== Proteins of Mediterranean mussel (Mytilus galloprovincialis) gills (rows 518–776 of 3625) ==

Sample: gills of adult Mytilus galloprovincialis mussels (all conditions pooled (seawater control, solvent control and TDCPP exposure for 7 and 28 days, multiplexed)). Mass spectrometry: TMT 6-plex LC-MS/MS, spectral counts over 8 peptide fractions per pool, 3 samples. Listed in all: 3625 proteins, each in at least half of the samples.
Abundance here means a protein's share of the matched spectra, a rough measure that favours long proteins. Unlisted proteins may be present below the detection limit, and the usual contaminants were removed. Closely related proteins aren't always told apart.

rank,gene,name,amount (%)
518,MGAL_10B004609,Dynein regulatry complex protein 1,0.049
519,MGAL_10B051705,Tubulin alpha chain,0.049
520,MGAL_10B015944,Heterogeneous nuclear ribonucleoprotein A1/A3,0.049
521,MGAL_10B067305,26S proteasome regulatory subunit N6,0.048
522,MGAL_10B079297,lysozyme,0.048
523,MGAL_10B029034,Elongin-B,0.048
524,MGAL_10B050354,Ras-related protein Rab-7A,0.048
525,MGAL_10B036714,glutamate--tRNA ligase,0.048
526,MGAL_10B027384,ADP-ribosylation factor 1,0.048
527,MGAL_10B092216A,Aminopeptidase,0.048
528,MGAL_10B024559,thioredoxin-dependent peroxiredoxin,0.048
529,MGAL_10B029525,Enabled,0.048
530,MGAL_10B089675,"Dynein heavy chain, axonemal",0.048
531,MGAL_10B009366,Cilia- and flagella-associated protein 44,0.048
532,MGAL_10B060904,Uncharacterized protein,0.048
533,MGAL_10B059956,Fucolectin tachylectin-4 pentraxin-1 domain-containing protein,0.048
534,MGAL_10B066831,Prolyl endopeptidase,0.048
535,MGAL_10B045046,Kinesin-like protein,0.048
536,MGAL_10B040287,"phosphoglycerate mutase (2,3-diphosphoglycerate-dependent)",0.047
537,MGAL_10B068436,Uncharacterized protein,0.047
538,MGAL_10B088256,Large ribosomal subunit protein uL11,0.047
539,MGAL_10B048940,Template-activating factor I,0.047
540,MGAL_10B013957,"Succinate dehydrogenase [ubiquinone] iron-sulfur subunit, mitochondrial",0.047
541,MGAL_10B011578,Novel STAND NTPase 3 domain-containing protein,0.047
542,MGAL_10B075508,Myosin regulatory light chain 12,0.047
543,MGAL_10B037626,Cilia- and flagella-associated protein 126,0.047
544,MGAL_10B023205,Annexin,0.047
545,MGAL_10B018204,ATP synthase F1 subunit epsilon,0.047
546,MGAL_10B003642,Endoplasmic reticulum resident protein 44,0.047
547,MGAL_10B017460,serine--tRNA ligase,0.047
548,MGAL_10B000911,Protein transport protein SEC23,0.047
549,MGAL_10B061238,60S ribosomal protein L18a,0.046
550,MGAL_10B051733,Tyrosine-protein kinase,0.046
551,MGAL_10B068583,Vitellogenin domain-containing protein,0.046
552,MGAL_10B088142,Tripartite motif-containing protein 2/3,0.046
553,MGAL_10B009541,Large ribosomal subunit protein eL24,0.046
554,MGAL_10B045883,3'-phosphoadenosine 5'-phosphosulfate synthase,0.046
555,MGAL_10B089594,SCP domain-containing protein,0.046
556,MGAL_10B041348,Large subunit ribosomal protein L11e,0.046
557,MGAL_10B066915,Uncharacterized protein,0.046
558,MGAL_10B046707,Actin beta/gamma 1,0.046
559,MGAL_10B061028,Transcription elongation regulator 1,0.046
560,MGAL_10B089095,Calcyclin-binding protein,0.046
561,MGAL_10B005185,Phenylalanyl-tRNA synthetase beta chain,0.046
562,MGAL_10B062570,Mitochondria-eating protein,0.046
563,MGAL_10B062376,V-type H+-transporting ATPase subunit E,0.046
564,MGAL_10B065400,Malic enzyme,0.046
565,MGAL_10B092103,"Dynein heavy chain 1, cytosolic",0.045
566,MGAL_10B087080,Acetyltransferase component of pyruvate dehydrogenase complex,0.045
567,MGAL_10B001090,Proteasome subunit beta,0.045
568,MGAL_10B014423,Proto-oncogene C-crk,0.045
569,MGAL_10B065489,Glycine hydroxymethyltransferase,0.045
570,MGAL_10B070356,Uncharacterized protein,0.045
571,MGAL_10B056466,S-(hydroxymethyl)glutathione dehydrogenase,0.045
572,MGAL_10B064142,Poly [ADP-ribose] polymerase,0.045
573,MGAL_10B017490,Drebrin-like protein,0.045
574,F2XEX0,Caspase 3/7-2,0.045
575,MGAL_10B008376,Glucosidase 2 subunit beta,0.045
576,MGAL_10B086313,Uncharacterized protein,0.045
577,MGAL_10B039461,"Collagen, type XVIII, alpha",0.045
578,MGAL_10B068679,Uncharacterized protein,0.044
579,MGAL_10B067788,"Splicing factor, arginine/serine-rich 4/5/6",0.044
580,MGAL_10B067307,superoxide dismutase,0.044
581,MGAL_10B085742,"Calpain, invertebrate",0.044
582,MGAL_10B021000,Proteasome subunit alpha type,0.044
583,MGAL_10B032452,Kinesin-like protein,0.044
584,MGAL_10B025993,Adenosine kinase,0.044
585,MGAL_10B004795,E2 ubiquitin-conjugating enzyme,0.044
586,MGAL_10B079475,Uncharacterized protein,0.044
587,AM593_08842,Apextrin C-terminal domain-containing protein,0.044
588,MGAL_10B087211,Protein phosphatase 1B,0.043
589,MGAL_10B059459,Peroxidase,0.043
590,MGAL_10B092239B,Probable glutamine--tRNA ligase,0.043
591,MGAL_10B057027,glutamine--fructose-6-phosphate transaminase (isomerizing),0.043
592,MGAL_10B004626,Nebulin,0.043
593,MGAL_10B048083,Argininosuccinate synthase,0.043
594,MGAL_10B059578,Galectin,0.043
595,MGAL_10B017415,EF-hand domain-containing protein,0.043
596,MGAL_10B014075,Adenylate kinase,0.043
597,MGAL_10B084546,Prostaglandin-H2 D-isomerase / glutathione transferase,0.043
598,MGAL_10B027354,ADP-ribosylation factor GTPase-activating protein 2/3,0.043
599,MGAL_10B006334,Adenylate/nucleoside-diphosphate kinase,0.043
600,MGAL_10B054150,Small ribosomal subunit protein eS17,0.043
601,MGAL_10B086676,4-hydroxyphenylpyruvate dioxygenase,0.043
602,MGAL_10B004180,Thymosin beta,0.043
603,MGAL_10B074503,Transgelin,0.043
604,MGAL_10B018844,Electron transfer flavoprotein subunit alpha,0.043
605,MGAL_10B004106,26S proteasome regulatory subunit 6B,0.043
606,MGAL_10B073814,U5 small nuclear ribonucleoprotein 200 kDa helicase,0.043
607,MGAL_10B088474,26S proteasome regulatory subunit RPN3,0.043
608,MGAL_10B052408,glutathione transferase,0.043
609,MGAL_10B004627,F-box protein 36,0.042
610,MGAL_10B082430,PID domain-containing protein,0.042
611,MGAL_10B062529,RRM domain-containing protein,0.042
612,MGAL_10B053277,EDR1/CTR1/ARMC3-like peptidase-like domain-containing protein,0.042
613,MGAL_10B003772,Actin beta/gamma 1,0.042
614,MGAL_10B002635,Phosphoacetylglucosamine mutase,0.042
615,MGAL_10B038217,Vacuolar proton pump subunit B,0.042
616,MGAL_10B045798,Cilia- and flagella-associated protein 53,0.042
617,MGAL_10B059494,Uncharacterized protein,0.042
618,MGAL_10B024475,Protein kinase C and casein kinase substrate in neurons protein,0.042
619,MGAL_10B014845,NADP-dependent oxidoreductase domain-containing protein,0.042
620,MGAL_10B045880,Histone H2A,0.042
621,MGAL_10B020971,RRM domain-containing protein,0.042
622,MGAL_10B019248,Myosin XVIII,0.042
623,MGAL_10B014513,Electron transfer flavoprotein subunit beta,0.042
624,MGAL_10B085656,Methenyltetrahydrofolate synthase domain-containing protein,0.042
625,MGAL_10B068732,Pyridoxal-dependent decarboxylase domain-containing protein 1,0.042
626,MGAL_10B090733,Protein lin-7 homolog,0.042
627,MGAL_10B077025,Transgelin,0.042
628,MGAL_10B084534,EH domain-containing protein 1,0.042
629,MGAL_10B042695,Calponin-homology (CH) domain-containing protein,0.041
630,MGAL_10B048611,Endoplasmic reticulum transmembrane protein,0.041
631,MGAL_10B040399,CCDC81 HU domain-containing protein,0.041
632,MGAL_10B019760,Sorting nexin-2,0.041
633,MGAL_10B062920,LIM domain-binding protein 3,0.041
634,MGAL_10B070597,"Cytochrome c oxidase subunit 5A, mitochondrial",0.041
635,MGAL_10B061230,GTP-binding nuclear protein,0.041
636,MGAL_10B038214,Uncharacterized protein,0.041
637,MGAL_10B042719,Myosin heavy chain 6/7,0.041
638,MGAL_10B027472,AP-1 complex subunit beta-1,0.041
639,MGAL_10B064187,Matrix metalloproteinase-14 (Membrane-inserted),0.041
640,MGAL_10B030133,Uncharacterized protein,0.041
641,MGAL_10B067281,Metalloendopeptidase,0.041
642,MGAL_10B006256,"Solute carrier family 25 (Mitochondrial phosphate transporter), member 3",0.041
643,MGAL_10B086331,glutamate synthase (ferredoxin),0.041
644,MGAL_10B006720,Cilia- and flagella-associated protein 206,0.041
645,MGAL_10B029839,DNA endonuclease RBBP8,0.041
646,MGAL_10B071331,Glucose-6-phosphate isomerase,0.041
647,MGAL_10B052405,Fibrillin 1,0.041
648,MGAL_10B088361,Neutral alpha-glucosidase AB,0.041
649,MGAL_10B075849,Afadin,0.041
650,MGAL_10B066560,DUF4476 domain-containing protein,0.041
651,MGAL_10B052720,"Elongation factor Tu, mitochondrial",0.041
652,MGAL_10B079349,Heterogeneous nuclear ribonucleoprotein F/H,0.041
653,MGAL_10B012425,"Collagen, type IV, alpha",0.041
654,MGAL_10B072769,DnaJ homolog subfamily A member 1,0.041
655,MGAL_10B039639,Ras-related protein Rab-11A,0.041
656,MGAL_10B025990,"C-1-tetrahydrofolate synthase, cytoplasmic",0.041
657,MGAL_10B019503,Ubiquitin-like domain-containing protein,0.041
658,MGAL_10B069306,protein-disulfide reductase,0.04
659,MGAL_10B003874,Dynactin 2,0.04
660,MGAL_10B018154,Long-chain-fatty-acid--CoA ligase,0.04
661,MGAL_10B045587,Uncharacterized protein,0.04
662,MGAL_10B069192,Myosin I,0.04
663,MGAL_10B028271,Anaphase-promoting complex subunit 4-like WD40 domain-containing protein,0.04
664,MGAL_10B053474,Mitogen-activated protein kinase,0.04
665,MGAL_10B072841,prostaglandin-endoperoxide synthase,0.04
666,MGAL_10B091605,Myosin heavy chain,0.04
667,TCTP,Translationally-controlled tumor protein homolog,0.04
668,MGAL_10B065686,Dystonin,0.04
669,MGAL_10B023626,Cathepsin D,0.04
670,MGAL_10B039027,small monomeric GTPase,0.04
671,MGAL_10B080518,General vesicular transport factor p115,0.04
672,MGAL_10B089879,Plasminogen activator inhibitor 1 RNA-binding protein,0.04
673,MGAL_10B075948,"Propionyl-CoA carboxylase beta chain, mitochondrial",0.04
674,MGAL_10B029061,Uncharacterized protein,0.04
675,MGAL_10B072167,Shootin-1,0.04
676,MGAL_10B065436,Androglobin,0.04
677,MGAL_10B008149,S-methyl-5'-thioadenosine phosphorylase,0.04
678,MGAL_10B080115,Guanine nucleotide-binding protein G(O) subunit alpha,0.04
679,MGAL_10B045185,Formin-binding protein 1,0.04
680,MGAL_10B046843,Beta-hexosaminidase,0.04
681,MGAL_10B001157,Hydrocephalus-inducing protein,0.04
682,MGAL_10B089814,Sperm-associated antigen 8,0.04
683,MGAL_10B054381,Small nuclear ribonucleoprotein Sm D2,0.039
684,MGAL_10B044679,Annexin,0.039
685,MGAL_10B042162,C1q domain-containing protein,0.039
686,MGAL_10B078032,WSC domain-containing protein,0.039
687,MGAL_10B035165,Sulfhydryl light chain,0.039
688,MGAL_10B008773,L-xylulose reductase,0.039
689,MGAL_10B091031,Uncharacterized protein,0.039
690,MGAL_10B040741,Neuronal cell adhesion molecule,0.039
691,MGAL_10B008945,Eukaryotic translation initiation factor 3 subunit B,0.039
692,MGAL_10B093938,RuvB-like helicase,0.039
693,MGAL_10B090828,Beta-galactosidase,0.039
694,MGAL_10B044150,"3'(2'),5'-bisphosphate nucleotidase 1",0.039
695,MGAL_10B092265B,Uncharacterized protein,0.038
696,MGAL_10B036561,Microtubule-associated protein Jupiter,0.038
697,MGAL_10B058865,"Sulfide:quinone oxidoreductase, mitochondrial",0.038
698,MGAL_10B050667,Protocadherin Fat 4,0.038
699,MGAL_10B045153,VWFA domain-containing protein,0.038
700,MGAL_10B086281,Large ribosomal subunit protein eL14,0.038
701,MGAL_10B073723,rRNA 2'-O-methyltransferase fibrillarin,0.038
702,MGAL_10B057999,MD-2-related lipid-recognition domain-containing protein,0.038
703,MGAL_10B014479,Outer dense fiber protein 2,0.038
704,MGAL_10B055447,Eukaryotic translation initiation factor 2 subunit 1,0.038
705,MGAL_10B017043,Cell division control protein 42,0.038
706,MGAL_10B090747,Mitochondrial carrier,0.038
707,MGAL_10B086168,Large ribosomal subunit protein eL34,0.038
708,MGAL_10B088758,CAP-Gly domain-containing protein,0.038
709,A0A0C5Q4E5,Galectin 1,0.038
710,MGAL_10B029697,Uncharacterized protein,0.038
711,MGAL_10B046108,"Collagen, type VI, alpha",0.038
712,MGAL_10B051891,EF-hand domain-containing protein,0.038
713,MGAL_10B058960,Cadherin EGF LAG seven-pass G-type receptor 1,0.038
714,MGAL_10B005736,Patched 1,0.038
715,MGAL_10B040490,Malic enzyme,0.038
716,MGAL_10B031759,Elongation factor 1-delta,0.038
717,MGAL_10B021125,non-specific serine/threonine protein kinase,0.038
718,MGAL_10B092248A,LIM zinc-binding domain-containing protein,0.038
719,MGAL_10B076947,Cytokine-like nuclear factor N-PAC,0.037
720,MGAL_10B050832,"NADH dehydrogenase [ubiquinone] flavoprotein 1, mitochondrial",0.037
721,MGAL_10B082718,Chromo domain-containing protein,0.037
722,MGAL_10B014175,Syntaxin-binding protein 1,0.037
723,MGAL_10B063927,Glycerol-3-phosphate dehydrogenase,0.037
724,MGAL_10B053997,Large ribosomal subunit protein eL31,0.037
725,MGAL_10B045638,Cilia- and flagella-associated protein 46,0.037
726,MGAL_10B031643,Uncharacterized protein,0.037
727,MGAL_10B047072,"Ras homolog gene family, member A",0.037
728,MGAL_10B051568,Cysteine and glycine-rich protein,0.037
729,MGAL_10B009277,ADF-H domain-containing protein,0.037
730,MGAL_10B067292,Uncharacterized protein,0.037
731,MGAL_10B051770,F-actin-capping protein subunit beta,0.037
732,MGAL_10B063889,aldehyde dehydrogenase (NAD(+)),0.037
733,MGAL_10B054994,Copine-3,0.037
734,MGAL_10B002755,DnaJ homolog subfamily B member 11,0.037
735,MGAL_10B015109,Dolichyl-diphosphooligosaccharide--protein glycosyltransferase subunit STT3A,0.037
736,MGAL_10B018328,Eukaryotic translation initiation factor 3 subunit E,0.037
737,MGAL_10B047496,Actin-related protein 2/3 complex subunit 4,0.037
738,MGAL_10B058119,Branched-chain-amino-acid aminotransferase,0.037
739,MGAL_10B092201A,Formyltetrahydrofolate dehydrogenase,0.037
740,MGAL_10B025491,Periplasmic divalent cation tolerance protein,0.037
741,MGAL_10B012587,"Collagen, type IX, alpha",0.037
742,MGAL_10B056144,RNA-binding protein Nova,0.036
743,MGAL_10B073122,Clathrin light chain,0.036
744,MGAL_10B022580,Aspartyl aminopeptidase,0.036
745,MGAL_10B042875,Glutathione S-transferase,0.036
746,MGAL_10B037203,phosphoenolpyruvate mutase,0.036
747,MGAL_10B005902,Uncharacterized protein,0.036
748,MGAL_10B080377,DUF4590 domain-containing protein,0.036
749,MGAL_10B018349,VWFA domain-containing protein,0.036
750,MGAL_10B034326,Protocadherin Fat 4,0.036
751,MGAL_10B036410,Serine racemase,0.036
752,AM593_06205,Uncharacterized protein,0.036
753,MGAL_10B055591,T-complex protein 1 subunit delta,0.036
754,MGAL_10B079547,Calcium-transporting ATPase,0.036
755,MGAL_10B044432,Alanine--tRNA ligase,0.036
756,MGAL_10B010679,NADH dehydrogenase [ubiquinone] 1 alpha subcomplex subunit 6,0.036
757,MGAL_10B038713,Prostaglandin-H2 D-isomerase / glutathione transferase,0.036
758,MGAL_10B049295,Prostaglandin reductase 1,0.036
759,MGAL_10B085375,3-hydroxyisobutyrate dehydrogenase,0.036
760,MGAL_10B030164,Alpha-galactosidase,0.036
761,MGAL_10B066650,RING-type E3 ubiquitin transferase,0.036
762,MGAL_10B064751,Pre-mRNA-processing-splicing factor 8,0.036
763,MGAL_10B025177,Arsenite methyltransferase,0.036
764,MGAL_10B075027,VWFD domain-containing protein,0.036
765,MGAL_10B088874,Uncharacterized protein,0.035
766,MGAL_10B003180,Small ribosomal subunit protein uS10,0.035
767,MGAL_10B064668,"3-hydroxyanthranilate 3,4-dioxygenase",0.035
768,MGAL_10B028443,Alpha/beta hydrolase fold-3 domain-containing protein,0.035
769,MGAL_10B091562,Centractin,0.035
770,MGAL_10B019254,Ras-related protein Rab-6A,0.035
771,MGAL_10B076447,Ciliary microtubule inner protein 2C,0.035
772,MGAL_10B035257,Sperm-associated antigen 16 protein,0.035
773,MGAL_10B075356,60S ribosomal protein L32,0.035
774,MGAL_10B092205A,NTR domain-containing protein,0.035
775,MGAL_10B048562,Cathepsin L,0.035
776,MGAL_10B057495,EF-hand domain-containing protein,0.035